**Smarcal1 – SWI/SNF-related matrix-associated actin-dependent regulator of chromatin subfamily A-like protein 1 in Mus musculus**

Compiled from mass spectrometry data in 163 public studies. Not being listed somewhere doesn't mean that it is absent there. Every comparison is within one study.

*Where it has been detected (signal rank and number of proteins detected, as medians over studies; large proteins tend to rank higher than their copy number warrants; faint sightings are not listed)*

• CGR8 cells: #1200 of 6000 (1 study)
• induced regulatory T cells: #1400 of 3800 (1 study)
• retinal progenitor cells: #1600 of 4700 (1 study)
• forebrain excitatory neurons: #1700 of 4700 (1 study)
• blood progenitor cells: #2400 of 8300 (1 study)
• B16-F10 cells: #2300 of 7400 (1 study)
• full-grown oocytes: #1700 of 4200 (1 study)
• embryo: #2200 of 5700 (1 study)
• head: #2300 of 5800 (1 study)
• T cells: #2500 of 6800 (2 studies)
• B cells: #2500 of 6800 (2 studies, 2000 to 3000)
• cortical neurons: #2600 of 7000 (2 studies, 2600 to 2700)
• blood myeloid cells: #2500 of 6000 (1 study)
• glomerulus: #2600 of 6200 (2 studies, 2500 to 2600)
• activated B cells: #2900 of 7800 (2 studies, 2700 to 3000)
• leukemia stem cells: #2600 of 6100 (2 studies, 2000 to 3200)
• spleen B cells: #2600 of 5900 (2 studies, 2400 to 2700)
• oocytes: #2400 of 4700 (2 studies, 1600 to 3100)
• retina: #2500 of 5300 (6 studies, 1200 to 4500)
• inhibitory forebrain neurons: #2100 of 3800 (1 study)
• MIN6 cells: #3200 of 8300 (1 study)
• ML-1 cells: #2900 of 7000 (1 study)
• microglia: #3000 of 7200 (4 studies, 1900 to 3300)
• preCFU-E bone marrow progenitors: #2400 of 4400 (1 study)
• neural retina: #2800 of 6200 (2 studies, 2400 to 3200)
• preMegE bone marrow progenitors: #2400 of 4200 (1 study)
• NIH-3T3 cells: #2800 of 5700 (1 study)
• MutuDC cells: #3000 of 6400 (1 study)
• hippocampus: #3100 of 6800 (3 studies, 2800 to 3500)
• embryo head: #3300 of 7400 (1 study)
• cytotoxic T cells: #3100 of 6800 (3 studies, 3000 to 3300)
• primary neurons: #3700 of 9200 (1 study)
• lymph node T cells: #3200 of 7000 (1 study)
• anterior presomitic mesoderm: #3400 of 7500 (1 study)
• Hoxb8-derived neutrophils: #2400 of 3900 (1 study)
• somites: #3400 of 7500 (1 study)
• bone marrow pro/pre-B cells: #2500 of 4200 (1 study)
• NSC-34 cells: #3200 of 6300 (1 study)
• posterior presomitic mesoderm: #3500 of 7400 (1 study)
• hematopoietic progenitor cells: #3400 of 6600 (1 study)
• midbrain: #3000 of 5100 (1 study)
• spinal cord stem cell cultures: #3000 of 4900 (1 study)
• neuroblastoma tumor: #3900 of 8200 (2 studies, 3800 to 4000)
• spermatogonia: #3700 of 7300 (1 study)
• spinal cord macrophages: #4000 of 8400 (1 study)
• heart: #3100 of 4900 (1 study)
• glomeruli: #4400 of 9700 (1 study)
• neocortex: #3200 of 5100 (1 study)
• IMG microglial cells: #3900 of 7700 (2 studies, 3700 to 4100)
• activated CD4+ T cells: #3000 of 4400 (1 study)
• N9 microglia: #3600 of 6300 (1 study)
• pluripotent stem cells: #3800 of 7000 (1 study)
• embryonic stem cells: #3500 of 5900 (14 studies, middle half 3000 to 3900)
• striatum: #4000 of 7800 (3 studies, 3200 to 4500)
• LLC cells: #3400 of 5500 (1 study)
• cerebellum: #3700 of 6300 (2 studies, 3000 to 4300)
• thymus: #4200 of 7900 (2 studies, 3900 to 4400)
• cortex: #3900 of 6700 (1 study)
• brain: #3900 of 6900 (11 studies, middle half 3200 to 4300)
• bone marrow-derived macrophages: #4000 of 7000 (2 studies, 3800 to 4100)
• Th2 cells: #4000 of 7200 (2 studies, 3700 to 4400)
• Ba/F3 cells: #3500 of 5300 (2 studies, 3200 to 3800)
• BV-2 cells: #3700 of 6100 (2 studies, 3400 to 4000)
• thalamus: #4500 of 8800 (1 study)
• CD4+ T cells: #4100 of 7100 (4 studies, 2800 to 5300)
• immortalized bone marrow-derived macrophages: #3900 of 6300 (1 study)
• colon epithelial cells: #4300 of 7700 (1 study)
• embryonic fibroblasts: #4300 of 7700 (3 studies, 4300 to 5100)
• E0771 cells: #3800 of 6000 (1 study)
• pancreas: #4400 of 7900 (1 study)
• gastruloids: #3500 of 5000 (1 study)
• mIMCD3 cells: #3700 of 5500 (1 study)
• AML cells: #3700 of 5600 (1 study)
• RAW264.7 cells: #4000 of 6200 (1 study)
• spleen: #4500 of 8100 (5 studies, 3500 to 5300)
• hippocampal neurons: #4500 of 8000 (1 study)
• astrocytes: #4200 of 6800 (2 studies, 4100 to 4200)
• cerebral cortex: #4500 of 7600 (2 studies, 4200 to 4700)
• kidney: #4800 of 8700 (2 studies, 4400 to 5200)
• preosteoclasts: #3800 of 5600 (1 study)
• hypothalamus: #4200 of 6700 (2 studies, 4100 to 4300)
• lung: #4600 of 7700 (2 studies, 3900 to 5300)
• CD8+ T cells: #4400 of 7100 (7 studies, 3300 to 4900)
• forebrain: #4600 of 7600 (1 study)
• podocytes: #4600 of 7400 (1 study)
• C2C12 cells: #4600 of 7200 (1 study)
• mast cells: #4400 of 6600 (1 study)
• Th17 cells: #4200 of 6000 (1 study)
• spinal cord: #4600 of 6900 (1 study)
• bone marrow: #4800 of 7600 (2 studies, 4000 to 5600)
• hepatoma cells: #5200 of 8600 (1 study)
• dorsal root ganglion: #5200 of 8800 (2 studies, 4800 to 5600)
• testis: #5600 of 9600 (2 studies, 5200 to 6000)
• liver: #5400 of 8400 (4 studies, 3900 to 5800)
• pancreatic cancer cells: #4900 of 7100 (1 study)
• kidney glomerulus: #6100 of 8800 (1 study)

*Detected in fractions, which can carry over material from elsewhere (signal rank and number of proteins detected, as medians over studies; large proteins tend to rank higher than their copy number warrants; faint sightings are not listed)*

• brain, pericentric heterochromatin: #500 of 2800 (1 study)
• embryonic stem cells, chromatin: #1800 of 7900 (1 study)

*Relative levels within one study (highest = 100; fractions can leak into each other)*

• microglia 100, BV-2 cells 15, cultured microglia 13
• brain 100, kidney 60, liver 56

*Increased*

• mouse E14Tg2a embryonic stem cells; serum/LIF steady state vs 2iL ground state: 1.9-fold (n=3)
• mouse E14Tg2a embryonic stem cells; 2iL to serum/LIF for 7 days vs 2iL: 2-fold (n=3)
• neutrophils differentiated from mouse Hoxb8 cells for 4 days vs mouse Hoxb8 cell-derived progenitors, before differentiation; day 4 neutrophils vs day 0 progenitors, control cells: 3.4-fold (n=3)

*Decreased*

• subcellular fractions of mouse Ba/F3 cells expressing FLT3-ITD in the juxtamembrane domain; midostaurin (100 nM, 24 h) vs untreated: 2-fold (n=3)
• cytoplasmic fraction of bone marrow cells from INR leukemic mice co-cultured with bone marrow endothelial cells; Compound 27 Elovl1 inhibitor (5 days) vs vehicle: 2.1-fold (n=3)
• CD8 T cells from spleen of mice; Ant2 knockout vs wild type: quantified only in Wild type (n=5)
• mouse embryonic fibroblasts and early iPSC colonies during reprogramming with Yamanaka factors; CYLD-deficient vs wild-type, day 3 of reprogramming: 2.2-fold (n=3)
• mouse embryonic stem cells (E14TG2a) differentiated towards epiblast-like cells; 48 h of epiblast-like cell induction vs untreated: 2-fold (n=4)
• ZFP143-FKBP knock-in E14 mouse embryonic stem cells; dTAG-V1 (24 h) vs DMSO: 3-fold (n=4)
• mouse embryonic stem cell-derived gastruloids; 96 h vs 0 h: 1.6-fold (n=3)
• cultured primary mouse mast cells; IL-4 vs untreated: 1.6-fold (n=4)
• cultured primary mouse mast cells; IgE and IL-4 vs untreated: 1.7-fold (n=4)
• cultured primary mouse mast cells; IgE and IL-33 vs untreated: 1.6-fold (n=4)
• cultured primary mouse mast cells; IL-4 and IL-33 vs untreated: 2.2-fold (n=4)
• cultured primary mouse mast cells; IgE, IL-4 and IL-33 vs untreated: 2.6-fold (n=4)
• oocyte-like cells (mini-oocytes) induced in culture from mouse embryonic stem cells vs fully grown oocytes collected from ovaries of mice; 4F mini-oocytes (day 21) vs in vivo fully grown oocytes: 28-fold (n=3)
• oocyte-like cells (mini-oocytes) induced in culture from mouse embryonic stem cells vs fully grown oocytes collected from ovaries of mice; 8F mini-oocytes (day 21) vs in vivo fully grown oocytes: 15-fold (n=3)
• sorted male germ cells from mouse testis; zygotene vs leptotene spermatocytes: 2.4-fold (n=3)

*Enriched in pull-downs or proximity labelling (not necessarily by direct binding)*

• anti-HA pull-downs from mouse B3 pre-B cells; HA-IKZF1 wild-type pull-down vs control cells pull-down: 15-fold (n=3)
• streptavidin pull-downs of biotinylated proteins from nuclei of mouse embryonic stem cells; full-length ZFP57-TurboID pull-down vs TurboID alone: 3.4-fold (n=4)

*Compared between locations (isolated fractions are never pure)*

• Mus musculus; kidney vs brain: 1.7-fold lower (n=2)
• Mus musculus; liver vs brain: 1.8-fold lower (n=2)

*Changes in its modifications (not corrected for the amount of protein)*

• S118 phosphorylation (Q8BJL0): mouse embryonic stem cells grown in SILAC medium; etoposide (0.5 µM, 4 h) vs untreated: 1.7-fold higher (n=2)